== Rps3 – Small ribosomal subunit protein uS3 in Mus musculus (entries 1 to 210 of 631) ==

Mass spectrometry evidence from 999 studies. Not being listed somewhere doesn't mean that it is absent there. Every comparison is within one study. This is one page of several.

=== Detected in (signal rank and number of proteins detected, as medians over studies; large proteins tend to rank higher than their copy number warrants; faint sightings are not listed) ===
• head — no. 28 of 5800 (1 study)
• CGR8 cells — no. 31 of 6000 (1 study)
• small intestine — no. 32 of 5200 (3 studies, 30 to 170)
• cytotoxic T cells — no. 37 of 6600 (5 studies, 34 to 77)
• embryonic stem cells — no. 36 of 4900 (26 studies, middle half 32 to 67)
• cardiac outflow tract — no. 40 of 6200 (1 study)
• tenocytes — no. 41 of 6200 (1 study)
• activated CD4+ T cells — no. 36 of 4600 (2 studies, 30 to 41)
• T-cell blasts — no. 34 of 4100 (1 study)
• neuroblastoma tumor — no. 50 of 8200 (2 studies, 37 to 64)
• forebrain excitatory neurons — no. 39 of 4700 (1 study)
• CLU177 cells — no. 40 of 4100 (1 study)
• somites — no. 54 of 7500 (1 study)
• retinal progenitor cells — no. 43 of 4700 (1 study)
• MEF cells — no. 46 of 5100 (1 study)
• anterior presomitic mesoderm — no. 56 of 7500 (1 study)
• lung adenocarcinoma cells — no. 49 of 5500 (1 study)
• RAW264.7 cells (Mus musculus with Streptococcus suis) — no. 35 of 2800 (1 study)
• blood progenitor cells — no. 61 of 8300 (1 study)
• hematopoietic progenitor cells — no. 55 of 6600 (1 study)
• gastruloids — no. 49 of 5000 (1 study)
• pancreatic epithelial cells — no. 52 of 5400 (1 study)
• posterior presomitic mesoderm — no. 61 of 7400 (1 study)
• CT26 cells — no. 33 of 2100 (1 study)
• Ba/F3 cells — no. 51 of 4900 (3 studies, 37 to 54)
• spermatogonia — no. 59 of 5900 (2 studies, 48 to 70)
• thymus — no. 68 of 7800 (3 studies, 50 to 79)
• preCFU-E bone marrow progenitors — no. 52 of 4400 (1 study)
• activated B cells — no. 70 of 7800 (2 studies, 28 to 110)
• neocortex — no. 57 of 5100 (1 study)
• reticulocytes — no. 36 of 2000 (1 study)
• CD8+ T cells — no. 65 of 6500 (15 studies, middle half 46 to 81)
• IMG microglial cells — no. 73 of 7700 (2 studies, 66 to 80)
• dorsal root ganglion — no. 74 of 7900 (3 studies, 69 to 340)
• J774A.1 cells — no. 48 of 3200 (2 studies, 23 to 72)
• N9 microglia — no. 67 of 6300 (1 study)
• primary myoblasts — no. 62 of 5000 (2 studies, 51 to 72)
• spleen B cells — no. 70 of 5900 (2 studies, 63 to 77)
• C2C12 cells — no. 64 of 4900 (3 studies, 43 to 92)
• tail tendon — no. 45 of 2300 (1 study)
• naive CD8+ T cells — no. 65 of 4700 (2 studies, 47 to 83)
• large intestine — no. 81 of 7300 (1 study)
• MutuDC cells — no. 77 of 6400 (1 study)
• bone marrow pro/pre-B cells — no. 62 of 4200 (1 study)
• spleen — no. 75 of 6100 (13 studies, middle half 51 to 110)
• pluripotent stem cells — no. 81 of 7000 (1 study)
• cancer-associated fibroblasts — no. 73 of 5500 (1 study)
• paw skin — no. 82 of 6900 (2 studies, 80 to 84)
• ovary — no. 83 of 6900 (2 studies, 70 to 96)
• ML-1 cells — no. 85 of 7000 (1 study)
• preMegE bone marrow progenitors — no. 69 of 4200 (1 study)
• spinal cord neural stem cells — no. 78 of 5400 (1 study)
• BV-2 cells — no. 83 of 6000 (5 studies, 45 to 96)
• fetal liver HSPCs — no. 67 of 3800 (1 study)
• LM3 cells — no. 86 of 5800 (1 study)
• natural killer cells — no. 76 of 4600 (2 studies, 45 to 110)
• splenic marginal zone B cells — no. 80 of 4900 (1 study)
• kidney medullary cells — no. 75 of 4200 (1 study)
• marginal zone B cells — no. 81 of 4900 (1 study)
• B16-F10 cells — no. 100 of 7400 (1 study)
• BMA3.1A7 cells — no. 87 of 5500 (1 study)
• submandibular gland — no. 73 of 3900 (1 study)
• Paneth cells — no. 80 of 4600 (1 study)
• skin fibroblasts — no. 87 of 5400 (1 study)
• pancreas — no. 51 of 1800 (6 studies, 23 to 130)
• leukemia stem cells — no. 92 of 6100 (2 studies, 23 to 160)
• Paneth cells (Mus musculus with Salmonella enterica) — no. 81 of 4600 (1 study)
• intestinal organoids — no. 81 of 4600 (3 studies, 45 to 110)
• fibroblasts — no. 96 of 6400 (2 studies, 78 to 120)
• Hoxb8-FL cells — no. 62 of 2600 (1 study)
• T cells — no. 86 of 5100 (4 studies, 31 to 110)
• RAW264.7 cells — no. 76 of 3800 (6 studies, 43 to 200)
• CD4+ T cells — no. 96 of 6100 (9 studies, middle half 77 to 130)
• MPC3 cells — no. 62 of 2500 (1 study)
• colon (Mus musculus with Citrobacter rodentium) — no. 85 of 4700 (1 study)
• lung tumor-derived cells — no. 53 of 1800 (1 study)
• J774A.1 cells (Mus musculus with Mycobacterium smegmatis) — no. 26 of 430 (1 study)
• bEnd.3 cells — no. 92 of 5300 (2 studies, 87 to 96)
• lens — no. 70 of 3100 (2 studies, 56 to 84)
• induced regulatory T cells — no. 78 of 3800 (1 study)
• LSK hematopoietic stem and progenitor cells — no. 50 of 1500 (1 study)
• blastocyst — no. 83 of 4200 (5 studies, 53 to 490)
• bone marrow inflammatory monocytes — no. 100 of 6700 (1 study)
• E0771 cells — no. 100 of 6000 (1 study)
• neural progenitor cells — no. 64 of 2400 (3 studies, 51 to 81)
• AML cells — no. 99 of 5600 (1 study)
• preosteoclasts — no. 99 of 5600 (1 study)
• pancreatic cancer organoids — no. 95 of 5100 (1 study)
• Pfa1 cells — no. 85 of 4100 (1 study)
• naive CD4+ T cells — no. 79 of 3500 (4 studies, 56 to 150)
• AML12 cells — no. 86 of 4100 (3 studies, 71 to 98)
• Y1 cells — no. 79 of 3400 (1 study)
• bone marrow monocytes — no. 87 of 4100 (1 study)
• jejunum — no. 92 of 4500 (4 studies, 54 to 220)
• embryonic cerebral cortex — no. 110 of 6200 (2 studies, 59 to 160)
• lineage-negative bone marrow cells — no. 87 of 4000 (1 study)
• intestinal epithelial cells — no. 120 of 7300 (1 study)
• NIH-3T3 cells — no. 88 of 4100 (10 studies, middle half 74 to 110)
• Neuro-2a cells — no. 100 of 5200 (4 studies, 43 to 160)
• γδT17 cells — no. 110 of 6100 (1 study)
• stomach — no. 130 of 7700 (3 studies, 86 to 160)
• iKras PDAC cells — no. 100 of 5100 (1 study)
• B16 cells — no. 110 of 5600 (1 study)
• activated splenocytes — no. 100 of 5000 (1 study)
• cultured microglia — no. 120 of 7000 (1 study)
• embryonic fibroblasts — no. 100 of 4800 (26 studies, middle half 80 to 120)
• distal colon — no. 120 of 6000 (1 study)
• mIMCD-3 cells — no. 110 of 5100 (2 studies, 94 to 120)
• spinal cord macrophages — no. 140 of 8400 (1 study)
• cortical GFP-negative cells — no. 96 of 3900 (2 studies, 77 to 110)
• hepatoma cells — no. 140 of 8600 (1 study)
• small cell lung cancer cells — no. 120 of 5700 (1 study)
• osteoclasts — no. 90 of 3400 (1 study)
• Hepa 1-6 cells — no. 120 of 6100 (2 studies, 91 to 150)
• mammary tumor cells — no. 82 of 2800 (2 studies, 61 to 100)
• lymph node T cells — no. 130 of 7000 (1 study)
• spermatocytes — no. 130 of 7000 (1 study)
• peritoneal exudate cells — no. 110 of 4700 (1 study)
• gastric epithelial cells — no. 110 of 4400 (1 study)
• lymph node fibroblastic reticular cells — no. 85 of 2800 (1 study)
• granulosa cells — no. 93 of 3200 (1 study)
• lung tumor — no. 120 of 5000 (2 studies, 100 to 130)
• back skin — no. 100 of 3600 (1 study)
• PMJ2-R cells — no. 32 of 370 (1 study)
• muscle satellite cells — no. 88 of 2700 (1 study)
• liver sinusoidal endothelial cells — no. 140 of 6500 (1 study)
• cortical projection neurons — no. 65 of 1400 (1 study)
• KPK cells — no. 100 of 3700 (1 study)
• B cells — no. 140 of 6000 (3 studies, 85 to 190)
• proximal colon — no. 130 of 5900 (1 study)
• spinal cord stem cell cultures — no. 120 of 4900 (1 study)
• NSC-34 cells — no. 140 of 6300 (1 study)
• activated T cells — no. 84 of 2300 (1 study)
• peritoneal macrophages — no. 150 of 6800 (1 study)
• NCU10K cells — no. 110 of 3600 (1 study)
• cortical thymic epithelial cells — no. 97 of 2900 (1 study)
• kidney glomerulus — no. 170 of 8800 (1 study)
• Th2 cells — no. 150 of 7200 (2 studies, 54 to 250)
• mast cells — no. 150 of 6600 (1 study)
• Hoxb8-derived macrophages — no. 130 of 5100 (2 studies, 110 to 160)
• EpH4 cells — no. 79 of 1800 (1 study)
• C2C12 myotubes — no. 110 of 3700 (4 studies, 76 to 180)
• Pfa1 embryonic fibroblasts — no. 83 of 1900 (1 study)
• hepatocellular carcinoma tumor — no. 63 of 1100 (1 study)
• pancreatic cancer cells — no. 160 of 7100 (1 study)
• hematopoietic stem cells — no. 75 of 1500 (3 studies, 47 to 100)
• immortalized macrophages — no. 110 of 3400 (2 studies, 41 to 190)
• adipose tissue — no. 160 of 6500 (1 study)
• pancreatic islets — no. 140 of 5500 (7 studies, 91 to 220)
• KP-1 cells — no. 120 of 3600 (1 study)
• glomeruli — no. 200 of 9700 (1 study)
• LLC cells — no. 150 of 5500 (1 study)
• alveolar type 2 cells — no. 120 of 3700 (1 study)
• embryo — no. 150 of 5400 (2 studies, 22 to 280)
• pericytes — no. 140 of 5000 (1 study)
• muscle stem cells — no. 160 of 5900 (2 studies, 71 to 240)
• alveolar macrophages — no. 130 of 4000 (1 study)
• Hoxb8 progenitor cells — no. 140 of 4800 (1 study)
• ileum — no. 83 of 1600 (3 studies, 66 to 150)
• small intestine epithelium — no. 140 of 4200 (2 studies, 65 to 210)
• forepaw — no. 130 of 3500 (1 study)
• microglia — no. 160 of 5600 (10 studies, middle half 130 to 360)
• ileum (Mus musculus with Schistosoma mansoni) — no. 71 of 1100 (1 study)
• neural stem cells — no. 130 of 3600 (4 studies, 10 to 210)
• inhibitory forebrain neurons — no. 130 of 3800 (1 study)
• testis — no. 160 of 5200 (9 studies, middle half 100 to 340)
• subcutaneous white adipose tissue — no. 170 of 6100 (3 studies, 160 to 270)
• peritoneal mast cells — no. 150 of 4700 (1 study)
• gonadal adipose tissue — no. 180 of 6400 (1 study)
• embryo head — no. 190 of 7400 (1 study)
• TtT/GF cells — no. 100 of 2000 (1 study)
• skin — no. 120 of 2600 (4 studies, 84 to 180)
• bone marrow stromal cells — no. 65 of 800 (1 study)
• intestinal juice — no. 44 of 360 (1 study)
• RIL-175 cells — no. 100 of 1900 (1 study)
• bone marrow — no. 120 of 2600 (5 studies, 22 to 220)
• calvaria — no. 160 of 4600 (1 study)
• reprogrammed hepatocytes — no. 150 of 3800 (1 study)
• C2C12 myoblasts — no. 99 of 1700 (1 study)
• cortical neurons (Mus musculus with West Nile virus) — no. 170 of 4800 (1 study)
• pre-B cells — no. 130 of 3000 (2 studies, 30 to 240)
• round spermatids — no. 190 of 6100 (2 studies, 160 to 220)
• calvarial osteoblasts — no. 170 of 4800 (1 study)
• gonadal white adipocytes — no. 220 of 7600 (1 study)
• hippocampal neurons — no. 210 of 7300 (2 studies, 140 to 280)
• blood basophils — no. 150 of 3700 (1 study)
• MH22a cells — no. 200 of 6300 (1 study)
• nucleus pulposus — no. 160 of 4300 (1 study)
• colon — no. 150 of 3300 (12 studies, middle half 99 to 180)
• cortical astrocytes — no. 160 of 3900 (2 studies, 110 to 220)
• kidney (Mus musculus with Mouse kidney parvovirus) — no. 120 of 2100 (1 study)
• splenic red pulp macrophages — no. 220 of 6400 (1 study)
• cortical neurons — no. 190 of 4900 (9 studies, middle half 95 to 210)
• lung fibroblasts — no. 230 of 7100 (1 study)
• splenic CD4+ T cells — no. 110 of 1700 (1 study)
• glomerulus — no. 180 of 4200 (5 studies, 150 to 310)
• cardiac endothelial cells — no. 130 of 2100 (1 study)
• MIN6 cells — no. 210 of 5600 (2 studies, 200 to 220)
• primary neurons — no. 200 of 5000 (2 studies, 190 to 200)
• abscess interface (Mus musculus with Staphylococcus aureus) — no. 130 of 2200 (1 study)
• podocytes — no. 210 of 5500 (2 studies, 150 to 260)
• immortalized bone marrow-derived macrophages — no. 190 of 4400 (5 studies, 54 to 310)
• macrophages — no. 210 of 5500 (2 studies, 130 to 290)
• cortical cultures — no. 150 of 2700 (2 studies, 120 to 180)
• intestine — no. 220 of 6000 (4 studies, 96 to 520)
• cecal submucosal edema — no. 130 of 2100 (1 study)
• colon crypt stem cells — no. 120 of 1600 (1 study)
• lens fiber cells — no. 140 of 2300 (1 study)
• cortical cultures (Mus musculus with Human alphaherpesvirus 1) — no. 190 of 4100 (1 study)
• periodontal ligament — no. 66 of 500 (1 study)